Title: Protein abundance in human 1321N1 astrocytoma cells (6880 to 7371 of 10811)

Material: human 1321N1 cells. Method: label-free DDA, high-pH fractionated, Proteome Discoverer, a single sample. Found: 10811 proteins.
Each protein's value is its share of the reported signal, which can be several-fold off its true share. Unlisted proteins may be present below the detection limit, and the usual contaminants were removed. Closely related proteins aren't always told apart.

Rank,Symbol,Protein name,Amount (ppm)
6880,VPS39,Vam6/Vps39-like protein,4.7
6881,BNIP3,BCL2/adenovirus E1B 19 kDa protein-interacting protein 3,4.7
6882,METTL17,"Ribosome assembly protein METTL17, mitochondrial",4.7
6883,CDC25B,M-phase inducer phosphatase 2,4.7
6884,DGKD,Diacylglycerol kinase delta,4.7
6885,C1orf226,Uncharacterized protein C1orf226,4.7
6886,CORO2A,Coronin-2A,4.7
6887,TTPA,Alpha-tocopherol transfer protein,4.7
6888,TMEM167B,Protein kish-B,4.6
6889,TEDC2,Tubulin epsilon and delta complex protein 2,4.6
6890,BAG2,BAG family molecular chaperone regulator 2,4.6
6891,TOR2A,Torsin-2A,4.6
6892,TAF1B,TATA box-binding protein-associated factor RNA polymerase I subunit B,4.6
6893,SPICE1,Spindle and centriole-associated protein 1,4.6
6894,PSTPIP2,Proline-serine-threonine phosphatase-interacting protein 2,4.6
6895,ETV6,Transcription factor ETV6,4.6
6896,INSR,Insulin receptor,4.6
6897,PRKD3,Serine/threonine-protein kinase D3,4.6
6898,ZNF646,Zinc finger protein 646,4.6
6899,HDHD2,Haloacid dehalogenase-like hydrolase domain-containing protein 2,4.6
6900,PDZD11,PDZ domain-containing protein 11,4.6
6901,ZNF136,Zinc finger protein 136,4.6
6902,LIN7A,Protein lin-7 homolog A,4.6
6903,PDGFRB,Platelet-derived growth factor receptor beta,4.6
6904,IL16,Pro-interleukin-16,4.6
6905,ODC1,Ornithine decarboxylase,4.6
6906,GPATCH2,G patch domain-containing protein 2,4.6
6907,TINF2,TERF1-interacting nuclear factor 2,4.6
6908,SIMC1,SUMO-interacting motif-containing protein 1,4.6
6909,JMJD4,2-oxoglutarate and iron-dependent oxygenase JMJD4,4.6
6910,SNX13,Sorting nexin-13,4.6
6911,GPBP1L1,Vasculin-like protein 1,4.6
6912,ZNF512B,Zinc finger protein 512B,4.6
6913,MBOAT2,Membrane-bound glycerophospholipid O-acyltransferase 2,4.6
6914,TLK1,Serine/threonine-protein kinase tousled-like 1,4.6
6915,GPC3,Glypican-3,4.6
6916,CENPX,Centromere protein X,4.6
6917,MBLAC2,Acyl-coenzyme A thioesterase MBLAC2,4.6
6918,B3GALT6,"Beta-1,3-galactosyltransferase 6",4.6
6919,ANKRD16,Ankyrin repeat domain-containing protein 16,4.6
6920,ADM,Pro-adrenomedullin,4.6
6921,UPF3A,Regulator of nonsense transcripts 3A,4.6
6922,TRAF1,TNF receptor-associated factor 1,4.5
6923,ELF1,ETS-related transcription factor Elf-1,4.5
6924,SSNA1,Microtubule nucleation factor SSNA1,4.5
6925,TUBB2B,Tubulin beta-2B chain,4.5
6926,RNF7,RING-box protein 2,4.5
6927,SYTL1,Synaptotagmin-like protein 1,4.5
6928,PGAP6,Post-GPI attachment to proteins factor 6,4.5
6929,BTBD9,BTB/POZ domain-containing protein 9,4.5
6930,CENPT,Centromere protein T,4.5
6931,MARK4,MAP/microtubule affinity-regulating kinase 4,4.5
6932,IL10RB,Interleukin-10 receptor subunit beta,4.5
6933,RNF11,RING finger protein 11,4.5
6934,OPA3,Optic atrophy 3 protein,4.5
6935,ERCC6,DNA excision repair protein ERCC-6,4.5
6936,TBPL1,TATA box-binding protein-like 1,4.5
6937,Mgu,Uroporphyrinogen-III synthase,4.5
6938,KLHL22,Kelch-like protein 22,4.5
6939,CAPS,Calcyphosin,4.5
6940,TIMM8B,Mitochondrial import inner membrane translocase subunit Tim8 B,4.5
6941,TSPYL2,Testis-specific Y-encoded-like protein 2,4.5
6942,RPS6KB2,Ribosomal protein S6 kinase beta-2,4.5
6943,PECR,Peroxisomal trans-2-enoyl-CoA reductase,4.5
6944,CKLF,Chemokine-like factor,4.5
6945,MCM9,DNA helicase MCM9,4.5
6946,CCDC71,Coiled-coil domain-containing protein 71,4.5
6947,MTX3,Metaxin-3,4.5
6948,KLHL36,Kelch-like protein 36,4.5
6949,NANP,N-acylneuraminate-9-phosphatase,4.5
6950,RAB43,Ras-related protein Rab-43,4.5
6951,CAAP1,Caspase activity and apoptosis inhibitor 1,4.5
6952,AP4E1,AP-4 complex subunit epsilon-1,4.5
6953,FOXC1,Forkhead box protein C1,4.5
6954,SCNM1,Sodium channel modifier 1,4.5
6955,PRKCE,Protein kinase C epsilon type,4.5
6956,SLC39A10,Zinc transporter ZIP10,4.5
6957,CP,Ceruloplasmin,4.5
6958,YDJC,Carbohydrate deacetylase,4.5
6959,ATP6V0D2,V-type proton ATPase subunit d 2,4.5
6960,RGL2,Ral guanine nucleotide dissociation stimulator-like 2,4.5
6961,SNAPC1,snRNA-activating protein complex subunit 1,4.4
6962,FRS2,Fibroblast growth factor receptor substrate 2,4.4
6963,MAP3K21,Mitogen-activated protein kinase kinase kinase 21,4.4
6964,UBN1,Ubinuclein-1,4.4
6965,SKIL,Ski-like protein,4.4
6966,HSPBAP1,HSPB1-associated protein 1,4.4
6967,ARL4C,ADP-ribosylation factor-like protein 4C,4.4
6968,SSH1,Protein phosphatase Slingshot homolog 1,4.4
6969,MAFG,Transcription factor MafG,4.4
6970,TIMM17B,Mitochondrial import inner membrane translocase subunit Tim17-B,4.4
6971,SORBS1,Sorbin and SH3 domain-containing protein 1,4.4
6972,SHC4,SHC-transforming protein 4,4.4
6973,NEK8,Serine/threonine-protein kinase Nek8,4.4
6974,HSPA1L,Heat shock 70 kDa protein 1-like,4.4
6975,SCPEP1,Retinoid-inducible serine carboxypeptidase,4.4
6976,CYHR1,Cysteine and histidine-rich protein 1,4.4
6977,TMEM41B,Transmembrane protein 41B,4.4
6978,RTEL1,Regulator of telomere elongation helicase 1,4.4
6979,SLC20A2,Sodium-dependent phosphate transporter 2,4.4
6980,PPM1H,Protein phosphatase 1H,4.4
6981,CLTCL1,Clathrin heavy chain 2,4.4
6982,LRIG3,Leucine-rich repeats and immunoglobulin-like domains protein 3,4.4
6983,TBC1D1,TBC1 domain family member 1,4.4
6984,AFF3,AF4/FMR2 family member 3,4.4
6985,ALKBH7,"Alpha-ketoglutarate-dependent dioxygenase alkB homolog 7, mitochondrial",4.4
6986,CASZ1,Zinc finger protein castor homolog 1,4.4
6987,NOL4L,Nucleolar protein 4-like,4.3
6988,NGEF,Ephexin-1,4.3
6989,VRK3,Serine/threonine-protein kinase VRK3,4.3
6990,GPAM,"Glycerol-3-phosphate acyltransferase 1, mitochondrial",4.3
6991,FBXO5,F-box only protein 5,4.3
6992,AIRIM,AFG2-interacting ribosome maturation factor,4.3
6993,TUSC2,Tumor suppressor candidate 2,4.3
6994,JAM3,Junctional adhesion molecule C,4.3
6995,STAT5A,Signal transducer and activator of transcription 5A,4.3
6996,PDZRN3,E3 ubiquitin-protein ligase PDZRN3,4.3
6997,ZNF7,Zinc finger protein 7,4.3
6998,MED9,Mediator of RNA polymerase II transcription subunit 9,4.3
6999,IFT57,Intraflagellar transport protein 57 homolog,4.3
7000,FABP6,Gastrotropin,4.3
7001,ESRRA,Steroid hormone receptor ERR1,4.3
7002,CISD3,"CDGSH iron-sulfur domain-containing protein 3, mitochondrial",4.3
7003,HSD17B8,(3R)-3-hydroxyacyl-CoA dehydrogenase,4.3
7004,MTG2,Mitochondrial ribosome-associated GTPase 2,4.3
7005,MTRF1L,"Peptide chain release factor 1-like, mitochondrial",4.3
7006,STRADA,STE20-related kinase adapter protein alpha,4.3
7007,ORMDL1,ORM1-like protein 1,4.3
7008,MTMR10,Myotubularin-related protein 10,4.3
7009,PTS,6-pyruvoyl tetrahydrobiopterin synthase,4.3
7010,TEFM,"Transcription elongation factor, mitochondrial",4.3
7011,RMDN2,Regulator of microtubule dynamics protein 2,4.3
7012,KBTBD2,Kelch repeat and BTB domain-containing protein 2,4.3
7013,UQCR10,Cytochrome b-c1 complex subunit 9,4.3
7014,ALG10,"Dol-P-Glc:Glc(2)Man(9)GlcNAc(2)-PP-Dol alpha-1,2-glucosyltransferase",4.2
7015,ESRP2,Epithelial splicing regulatory protein 2,4.2
7016,CRADD,Death domain-containing protein CRADD,4.2
7017,EPC1,Enhancer of polycomb homolog 1,4.2
7018,RBM41,RNA-binding protein 41,4.2
7019,MAP3K5,Mitogen-activated protein kinase kinase kinase 5,4.2
7020,CCSER2,Serine-rich coiled-coil domain-containing protein 2,4.2
7021,L3MBTL3,Lethal(3)malignant brain tumor-like protein 3,4.2
7022,JAGN1,Protein jagunal homolog 1,4.2
7023,C1orf21,Uncharacterized protein C1orf21,4.2
7024,EPHX4,Epoxide hydrolase 4,4.2
7025,TBP,TATA-box-binding protein,4.2
7026,NFATC4,"Nuclear factor of activated T-cells, cytoplasmic 4",4.2
7027,NFYB,Nuclear transcription factor Y subunit beta,4.2
7028,TXNL4A,Thioredoxin-like protein 4A,4.2
7029,SLC6A6,Sodium- and chloride-dependent taurine transporter,4.2
7030,ZNF142,Zinc finger protein 142,4.2
7031,TCEAL3,Transcription elongation factor A protein-like 3,4.2
7032,ITPKC,Inositol-trisphosphate 3-kinase C,4.2
7033,FAS,Tumor necrosis factor receptor superfamily member 6,4.2
7034,HOMER1,Homer protein homolog 1,4.2
7035,FAM83B,Protein FAM83B,4.2
7036,PPP2R2D,Serine/threonine-protein phosphatase 2A 55 kDa regulatory subunit B delta isoform,4.2
7037,MSRB3,Methionine-R-sulfoxide reductase B3,4.2
7038,AREL1,Apoptosis-resistant E3 ubiquitin protein ligase 1,4.2
7039,DCAKD,Dephospho-CoA kinase domain-containing protein,4.2
7040,FOXP4,Forkhead box protein P4,4.2
7041,TCEAL4,Transcription elongation factor A protein-like 4,4.2
7042,ST7,Suppressor of tumorigenicity 7 protein,4.2
7043,MT-ND5,NADH-ubiquinone oxidoreductase chain 5,4.2
7044,CHURC1,Protein Churchill,4.2
7045,SMURF1,E3 ubiquitin-protein ligase SMURF1,4.2
7046,SARAF,Store-operated calcium entry-associated regulatory factor,4.2
7047,RAB30,Ras-related protein Rab-30,4.2
7048,PLXNB1,Plexin-B1,4.2
7049,RAB11FIP2,Rab11 family-interacting protein 2,4.2
7050,SMPD1,Sphingomyelin phosphodiesterase,4.2
7051,KPTN,KICSTOR complex protein kaptin,4.2
7052,QPRT,Nicotinate-nucleotide pyrophosphorylase [carboxylating],4.2
7053,LPCAT4,Lysophospholipid acyltransferase LPCAT4,4.1
7054,NBEA,Neurobeachin,4.1
7055,RXRA,Retinoic acid receptor RXR-alpha,4.1
7056,BACE1,Beta-secretase 1,4.1
7057,TRERF1,Transcriptional-regulating factor 1,4.1
7058,ICA1,Islet cell autoantigen 1,4.1
7059,SP2,Transcription factor Sp2,4.1
7060,SOX9,Transcription factor SOX-9,4.1
7061,PLCL2,Inactive phospholipase C-like protein 2,4.1
7062,BTBD2,BTB/POZ domain-containing protein 2,4.1
7063,PIGA,Phosphatidylinositol N-acetylglucosaminyltransferase subunit A,4.1
7064,ARHGEF17,Rho guanine nucleotide exchange factor 17,4.1
7065,TTLL4,Tubulin monoglutamylase TTLL4,4.1
7066,RIN2,Ras and Rab interactor 2,4.1
7067,SRR,Serine racemase,4.1
7068,MAN1A1,"Mannosyl-oligosaccharide 1,2-alpha-mannosidase IA",4.1
7069,PEX26,Peroxisome assembly protein 26,4.1
7070,AZI2,5-azacytidine-induced protein 2,4.1
7071,ING4,Inhibitor of growth protein 4,4.1
7072,ZNF22,Zinc finger protein 22,4.1
7073,LAGE3,EKC/KEOPS complex subunit LAGE3,4.1
7074,KIF1A,Kinesin-like protein KIF1A,4.1
7075,ARID3A,AT-rich interactive domain-containing protein 3A,4.1
7076,MAPKBP1,Mitogen-activated protein kinase-binding protein 1,4.1
7077,ETAA1,Ewing's tumor-associated antigen 1,4.1
7078,ADAMTS1,A disintegrin and metalloproteinase with thrombospondin motifs 1,4.1
7079,GLT8D2,Glycosyltransferase 8 domain-containing protein 2,4.1
7080,CDIN1,CDAN1-interacting nuclease 1,4.1
7081,HASPIN,Serine/threonine-protein kinase haspin,4.1
7082,ZDHHC3,Palmitoyltransferase ZDHHC3,4.1
7083,HERPUD1,Homocysteine-responsive endoplasmic reticulum-resident ubiquitin-like domain member 1 protein,4.1
7084,TNIP2,TNFAIP3-interacting protein 2,4.1
7085,ATP5MF,"ATP synthase F(0) complex subunit f, mitochondrial",4.1
7086,ATP10D,Phospholipid-transporting ATPase VD,4.1
7087,SNRNP48,U11/U12 small nuclear ribonucleoprotein 48 kDa protein,4.1
7088,NFATC3,"Nuclear factor of activated T-cells, cytoplasmic 3",4.1
7089,FGD6,"FYVE, RhoGEF and PH domain-containing protein 6",4.1
7090,MIGA1,Mitoguardin 1,4.1
7091,SHANK2,SH3 and multiple ankyrin repeat domains protein 2,4
7092,KATNBL1,KATNB1-like protein 1,4
7093,AP3S2,AP-3 complex subunit sigma-2,4
7094,FSD1,Fibronectin type III and SPRY domain-containing protein 1,4
7095,CCNYL1,Cyclin-Y-like protein 1,4
7096,APOBEC3C,DNA dC->dU-editing enzyme APOBEC-3C,4
7097,PIAS3,E3 SUMO-protein ligase PIAS3,4
7098,IRF4,Interferon regulatory factor 4,4
7099,PAN3,PAN2-PAN3 deadenylation complex subunit PAN3,4
7100,RAMAC,RNA guanine-N7 methyltransferase activating subunit,4
7101,AMDHD1,Probable imidazolonepropionase,4
7102,LDB1,LIM domain-binding protein 1,4
7103,HACD1,Very-long-chain (3R)-3-hydroxyacyl-CoA dehydratase 1,4
7104,MSI1,RNA-binding protein Musashi homolog 1,4
7105,SHFL,Shiftless antiviral inhibitor of ribosomal frameshifting protein,4
7106,AGFG2,Arf-GAP domain and FG repeat-containing protein 2,4
7107,MRPL54,Large ribosomal subunit protein mL54,4
7108,DYSF,Dysferlin,4
7109,TMEM87B,Transmembrane protein 87B,4
7110,ARVCF,Splicing regulator ARVCF,4
7111,SUMF1,Formylglycine-generating enzyme,4
7112,IRAK2,Interleukin-1 receptor-associated kinase-like 2,4
7113,CAMKK2,Calcium/calmodulin-dependent protein kinase kinase 2,4
7114,SH3RF3,E3 ubiquitin-protein ligase SH3RF3,4
7115,CC2D2A,Coiled-coil and C2 domain-containing protein 2A,4
7116,ISCA2,"Iron-sulfur cluster assembly 2 homolog, mitochondrial",4
7117,POT1,Protection of telomeres protein 1,4
7118,GTF2A2,Transcription initiation factor IIA subunit 2,4
7119,ZSCAN25,Zinc finger and SCAN domain-containing protein 25,4
7120,NME3,Nucleoside diphosphate kinase 3,4
7121,TTC33,Tetratricopeptide repeat protein 33,4
7122,C6orf120,UPF0669 protein C6orf120,4
7123,RBMXL1,"RNA binding motif protein, X-linked-like-1",4
7124,NPHP4,Nephrocystin-4,4
7125,TFPT,TCF3 fusion partner,4
7126,PJA2,E3 ubiquitin-protein ligase Praja-2,4
7127,GNB5,Guanine nucleotide-binding protein subunit beta-5,4
7128,CKS2,Cyclin-dependent kinases regulatory subunit 2,4
7129,MFSD10,Major facilitator superfamily domain-containing protein 10,4
7130,TUBGCP5,Gamma-tubulin complex component 5,4
7131,GATA4,Transcription factor GATA-4,4
7132,TCEAL1,Transcription elongation factor A protein-like 1,4
7133,ARAP3,"Arf-GAP with Rho-GAP domain, ANK repeat and PH domain-containing protein 3",4
7134,BOD1,Biorientation of chromosomes in cell division protein 1,4
7135,SLC41A3,Solute carrier family 41 member 3,4
7136,ADIRF,Adipogenesis regulatory factor,4
7137,TMEM177,Transmembrane protein 177,4
7138,MLLT10,Protein AF-10,3.9
7139,MASP1,Mannan-binding lectin serine protease 1,3.9
7140,RAB22A,Ras-related protein Rab-22A,3.9
7141,PPM1L,Protein phosphatase 1L,3.9
7142,AMMECR1L,AMMECR1-like protein,3.9
7143,RCAN3,Calcipressin-3,3.9
7144,SC5D,Lathosterol oxidase,3.9
7145,SLC35F2,Solute carrier family 35 member F2,3.9
7146,ZBTB17,Zinc finger and BTB domain-containing protein 17,3.9
7147,ATP13A2,Polyamine-transporting ATPase 13A2,3.9
7148,MLF2,Myeloid leukemia factor 2,3.9
7149,NAT9,Alpha/beta-tubulin-N-acetyltransferase 9,3.9
7150,NR2F2,COUP transcription factor 2,3.9
7151,ZNF280D,Zinc finger protein 280D,3.9
7152,ERICH1,Glutamate-rich protein 1,3.9
7153,WNK2,Serine/threonine-protein kinase WNK2,3.9
7154,HMGN1,Non-histone chromosomal protein HMG-14,3.9
7155,NIPA1,Magnesium transporter NIPA1,3.9
7156,FCHO1,F-BAR domain only protein 1,3.9
7157,BOLA3,BolA-like protein 3,3.9
7158,SERF2,Small EDRK-rich factor 2,3.9
7159,SMPDL3B,Acid sphingomyelinase-like phosphodiesterase 3b,3.9
7160,RUSC2,AP-4 complex accessory subunit RUSC2,3.9
7161,ADNP2,Activity-dependent neuroprotector homeobox protein 2,3.9
7162,CEBPZOS,Protein CEBPZOS,3.9
7163,SP140L,Nuclear body protein SP140-like protein,3.9
7164,PBX1,Pre-B-cell leukemia transcription factor 1,3.9
7165,PAG1,Phosphoprotein associated with glycosphingolipid-enriched microdomains 1,3.9
7166,TBC1D25,TBC1 domain family member 25,3.9
7167,MRPL35,Large ribosomal subunit protein bL35m,3.9
7168,PCGF1,Polycomb group RING finger protein 1,3.9
7169,DENND1A,DENN domain-containing protein 1A,3.9
7170,C1orf174,UPF0688 protein C1orf174,3.9
7171,SLC30A5,Proton-coupled zinc antiporter SLC30A5,3.9
7172,LARP1B,La-related protein 1B,3.9
7173,CDH1,Cadherin-1,3.9
7174,ZNF408,Zinc finger protein 408,3.9
7175,TOPORS,E3 ubiquitin-protein ligase Topors,3.9
7176,BCL7B,B-cell CLL/lymphoma 7 protein family member B,3.8
7177,SCAI,Protein SCAI,3.8
7178,TRAIP,E3 ubiquitin-protein ligase TRAIP,3.8
7179,SLC25A4,ADP/ATP translocase 1,3.8
7180,RGP1,RAB6A-GEF complex partner protein 2,3.8
7181,JTB,Protein JTB,3.8
7182,MED7,Mediator of RNA polymerase II transcription subunit 7,3.8
7183,TRABD2A,Metalloprotease TIKI1,3.8
7184,MEX3A,RNA-binding protein MEX3A,3.8
7185,COX17,Cytochrome c oxidase copper chaperone,3.8
7186,PLPP1,Phospholipid phosphatase 1,3.8
7187,ZNF696,Zinc finger protein 696,3.8
7188,TRPC4AP,Short transient receptor potential channel 4-associated protein,3.8
7189,SGO1,Shugoshin 1,3.8
7190,ZNF267,Zinc finger protein 267,3.8
7191,ARID3B,AT-rich interactive domain-containing protein 3B,3.8
7192,PLEKHH3,Pleckstrin homology domain-containing family H member 3,3.8
7193,AHR,Aryl hydrocarbon receptor,3.8
7194,STAT5B,Signal transducer and activator of transcription 5B,3.8
7195,CENPS,Centromere protein S,3.8
7196,KYAT1,Kynurenine--oxoglutarate transaminase 1,3.8
7197,SPRY4,Protein sprouty homolog 4,3.8
7198,VTI1A,Vesicle transport through interaction with t-SNAREs homolog 1A,3.8
7199,CCDC85B,Coiled-coil domain-containing protein 85B,3.8
7200,CEP89,Centrosomal protein of 89 kDa,3.8
7201,PHF1,PHD finger protein 1,3.8
7202,CADM4,Cell adhesion molecule 4,3.8
7203,DGCR2,Integral membrane protein DGCR2/IDD,3.8
7204,PDZD2,PDZ domain-containing protein 2,3.8
7205,LGMN,Legumain,3.8
7206,ELOVL5,Very long chain fatty acid elongase 5,3.8
7207,PNMA2,Paraneoplastic antigen Ma2,3.8
7208,AKIRIN2,Akirin-2,3.8
7209,SERPINB9,Serpin B9,3.8
7210,AZGP1,Zinc-alpha-2-glycoprotein,3.8
7211,NFKBIE,NF-kappa-B inhibitor epsilon,3.8
7212,CRCP,DNA-directed RNA polymerase III subunit RPC9,3.8
7213,SAGE1,Sarcoma antigen 1,3.8
7214,TSC22D1,TSC22 domain family protein 1,3.8
7215,GRTP1,Growth hormone-regulated TBC protein 1,3.8
7216,ALKBH6,Probable RNA/DNA demethylase ALKBH6,3.8
7217,CDC42BPG,Serine/threonine-protein kinase MRCK gamma,3.8
7218,NEMP1,Nuclear envelope integral membrane protein 1,3.8
7219,LRIG2,Leucine-rich repeats and immunoglobulin-like domains protein 2,3.8
7220,NAPRT,Nicotinate phosphoribosyltransferase,3.8
7221,FCF1,rRNA-processing protein FCF1 homolog,3.8
7222,STX17,Syntaxin-17,3.8
7223,RPP25L,Ribonuclease P protein subunit p25-like protein,3.8
7224,ENPP2,Autotaxin,3.8
7225,TTC39A,Tetratricopeptide repeat protein 39A,3.7
7226,B4GAT1,"Beta-1,4-glucuronyltransferase 1",3.7
7227,KMT2E,Inactive histone-lysine N-methyltransferase 2E,3.7
7228,DGKK,Diacylglycerol kinase kappa,3.7
7229,MITF,Microphthalmia-associated transcription factor,3.7
7230,FGFR1,Fibroblast growth factor receptor 1,3.7
7231,REV1,DNA repair protein REV1,3.7
7232,FIZ1,Flt3-interacting zinc finger protein 1,3.7
7233,CAMKMT,Calmodulin-lysine N-methyltransferase,3.7
7234,CHCHD5,Coiled-coil-helix-coiled-coil-helix domain-containing protein 5,3.7
7235,GLIPR1,Glioma pathogenesis-related protein 1,3.7
7236,NRBF2,Nuclear receptor-binding factor 2,3.7
7237,MTHFR,Methylenetetrahydrofolate reductase (NADPH),3.7
7238,ARHGAP8,Rho GTPase-activating protein 8,3.7
7239,BLOC1S4,Biogenesis of lysosome-related organelles complex 1 subunit 4,3.7
7240,SP6,Transcription factor Sp6,3.7
7241,HIVEP1,Zinc finger protein 40,3.7
7242,GALNT5,Polypeptide N-acetylgalactosaminyltransferase 5,3.7
7243,PIGH,Phosphatidylinositol N-acetylglucosaminyltransferase subunit H,3.7
7244,PARD6B,Partitioning defective 6 homolog beta,3.7
7245,ADAT2,tRNA-specific adenosine deaminase 2,3.7
7246,TMLHE,"Trimethyllysine dioxygenase, mitochondrial",3.7
7247,COX19,Cytochrome c oxidase assembly protein COX19,3.7
7248,ZFHX3,Zinc finger homeobox protein 3,3.7
7249,SNAPC3,snRNA-activating protein complex subunit 3,3.7
7250,AFF1,AF4/FMR2 family member 1,3.7
7251,CERS6,Ceramide synthase 6,3.7
7252,SPHK1,Sphingosine kinase 1,3.7
7253,CRTC1,CREB-regulated transcription coactivator 1,3.7
7254,PLAT,Tissue-type plasminogen activator,3.7
7255,ZDHHC17,Palmitoyltransferase ZDHHC17,3.7
7256,DESI2,Deubiquitinase DESI2,3.7
7257,RNF139,E3 ubiquitin-protein ligase RNF139,3.7
7258,PDK3,"[Pyruvate dehydrogenase (acetyl-transferring)] kinase isozyme 3, mitochondrial",3.7
7259,TRAK1,Trafficking kinesin-binding protein 1,3.7
7260,FANCL,E3 ubiquitin-protein ligase FANCL,3.7
7261,RAB4B,Ras-related protein Rab-4B,3.7
7262,TULP4,Tubby-related protein 4,3.7
7263,PACC1,Proton-activated chloride channel,3.7
7264,ZNF580,Zinc finger protein 580,3.7
7265,NCOA4,Nuclear receptor coactivator 4,3.7
7266,UBE2F,NEDD8-conjugating enzyme UBE2F,3.7
7267,MCUR1,Mitochondrial calcium uniporter regulator 1,3.7
7268,CCDC138,Coiled-coil domain-containing protein 138,3.7
7269,TLCD3A,TLC domain-containing protein 3A,3.7
7270,EMC6,ER membrane protein complex subunit 6,3.6
7271,POLI,DNA polymerase iota,3.6
7272,SELENOF,Selenoprotein F,3.6
7273,SDHD,"Succinate dehydrogenase [ubiquinone] cytochrome b small subunit, mitochondrial",3.6
7274,FZD8,Frizzled-8,3.6
7275,OSER1,Oxidative stress-responsive serine-rich protein 1,3.6
7276,STK35,Serine/threonine-protein kinase 35,3.6
7277,RESF1,Retroelement silencing factor 1,3.6
7278,NFKBIL1,NF-kappa-B inhibitor-like protein 1,3.6
7279,AEBP2,Zinc finger protein AEBP2,3.6
7280,GTPBP2,GTP-binding protein 2,3.6
7281,AP1AR,AP-1 complex-associated regulatory protein,3.6
7282,NAA40,N-alpha-acetyltransferase 40,3.6
7283,NAXD,ATP-dependent (S)-NAD(P)H-hydrate dehydratase,3.6
7284,CCDC18,Coiled-coil domain-containing protein 18,3.6
7285,RWDD2A,RWD domain-containing protein 2A,3.6
7286,ZNF131,Zinc finger protein 131,3.6
7287,RNF168,E3 ubiquitin-protein ligase RNF168,3.6
7288,ZNF708,Zinc finger protein 708,3.6
7289,CHSY3,Chondroitin sulfate synthase 3,3.6
7290,ASDURF,ASNSD1 upstream open reading frame protein,3.6
7291,SLC43A3,Equilibrative nucleobase transporter 1,3.6
7292,HECA,Headcase protein homolog,3.6
7293,REV3L,DNA polymerase zeta catalytic subunit,3.6
7294,SFR1,Swi5-dependent recombination DNA repair protein 1 homolog,3.6
7295,SEC11C,Signal peptidase complex catalytic subunit SEC11C,3.6
7296,RELB,Transcription factor RelB,3.6
7297,ROR1,Inactive tyrosine-protein kinase transmembrane receptor ROR1,3.6
7298,TSC22D2,TSC22 domain family protein 2,3.6
7299,MED13L,Mediator of RNA polymerase II transcription subunit 13-like,3.6
7300,TMEM131L,Transmembrane protein 131-like,3.6
7301,PANK3,Pantothenate kinase 3,3.6
7302,PROSER1,Proline and serine-rich protein 1,3.6
7303,HPS4,BLOC-3 complex member HPS4,3.6
7304,RFX7,DNA-binding protein RFX7,3.6
7305,FLRT3,Leucine-rich repeat transmembrane protein FLRT3,3.6
7306,ZNF654,Zinc finger protein 654,3.5
7307,DNAAF2,Protein kintoun,3.5
7308,MRPL42,Large ribosomal subunit protein mL42,3.5
7309,SARG,Specifically androgen-regulated gene protein,3.5
7310,YOD1,Ubiquitin thioesterase OTU1,3.5
7311,B3GNT2,"N-acetyllactosaminide beta-1,3-N-acetylglucosaminyltransferase 2",3.5
7312,PHLDA1,Pleckstrin homology-like domain family A member 1,3.5
7313,TBC1D8B,TBC1 domain family member 8B,3.5
7314,RAB3IP,Rab-3A-interacting protein,3.5
7315,GPATCH2L,G patch domain-containing protein 2-like,3.5
7316,PARP16,Protein mono-ADP-ribosyltransferase PARP16,3.5
7317,FBXL19,F-box/LRR-repeat protein 19,3.5
7318,RPH3A,Rabphilin-3A,3.5
7319,TBC1D31,TBC1 domain family member 31,3.5
7320,CDH13,Cadherin-13,3.5
7321,CA12,Carbonic anhydrase 12,3.5
7322,EPS8L3,Epidermal growth factor receptor kinase substrate 8-like protein 3,3.5
7323,ULBP2,UL16-binding protein 2,3.5
7324,APBA2,Amyloid-beta A4 precursor protein-binding family A member 2,3.5
7325,TRMT12,tRNA wybutosine-synthesizing protein 2 homolog,3.5
7326,POLK,DNA polymerase kappa,3.5
7327,CCDC117,Coiled-coil domain-containing protein 117,3.5
7328,RHBDD3,Rhomboid domain-containing protein 3,3.5
7329,APPBP2,Amyloid protein-binding protein 2,3.5
7330,KLHL26,Kelch-like protein 26,3.5
7331,ZNF444,Zinc finger protein 444,3.5
7332,GRHL2,Grainyhead-like protein 2 homolog,3.5
7333,TFDP2,Transcription factor Dp-2,3.5
7334,MAP7,Ensconsin,3.5
7335,STEAP4,Metalloreductase STEAP4,3.5
7336,CDC42SE1,CDC42 small effector protein 1,3.5
7337,TDG,G/T mismatch-specific thymine DNA glycosylase,3.5
7338,DDR1,Epithelial discoidin domain-containing receptor 1,3.5
7339,CNEP1R1,Nuclear envelope phosphatase-regulatory subunit 1,3.5
7340,NKAPD1,Uncharacterized protein NKAPD1,3.5
7341,BSPRY,B box and SPRY domain-containing protein,3.5
7342,POP7,Ribonuclease P protein subunit p20,3.5
7343,TNKS,Poly [ADP-ribose] polymerase tankyrase-1,3.5
7344,FUT3,3-galactosyl-N-acetylglucosaminide 4-alpha-L-fucosyltransferase FUT3,3.5
7345,ARHGAP39,Rho GTPase-activating protein 39,3.4
7346,FAM76A,Protein FAM76A,3.4
7347,ARG2,"Arginase-2, mitochondrial",3.4
7348,CCDC141,Coiled-coil domain-containing protein 141,3.4
7349,SEL1L3,Protein sel-1 homolog 3,3.4
7350,ALPK2,Alpha-protein kinase 2,3.4
7351,PIK3C2B,Phosphatidylinositol 4-phosphate 3-kinase C2 domain-containing subunit beta,3.4
7352,POLL,DNA polymerase lambda,3.4
7353,CLIC3,Chloride intracellular channel protein 3,3.4
7354,ZBTB48,Zinc finger and BTB domain-containing protein 48,3.4
7355,SLC25A21,Mitochondrial 2-oxodicarboxylate carrier,3.4
7356,FBXL17,F-box/LRR-repeat protein 17,3.4
7357,TMEM41A,Transmembrane protein 41A,3.4
7358,PRR14,Proline-rich protein 14,3.4
7359,EFNB1,Ephrin-B1,3.4
7360,TMEM160,Transmembrane protein 160,3.4
7361,PTDSS2,Phosphatidylserine synthase 2,3.4
7362,FRMD5,FERM domain-containing protein 5,3.4
7363,BTRC,F-box/WD repeat-containing protein 1A,3.4
7364,TMEM51,Transmembrane protein 51,3.4
7365,SGTB,Small glutamine-rich tetratricopeptide repeat-containing protein beta,3.4
7366,TGIF1,Homeobox protein TGIF1,3.4
7367,CD99,CD99 antigen,3.4
7368,CENPK,Centromere protein K,3.4
7369,CD99L2,CD99 antigen-like protein 2,3.4
7370,HID1,Protein HID1,3.4
7371,AP3M2,AP-3 complex subunit mu-2,3.4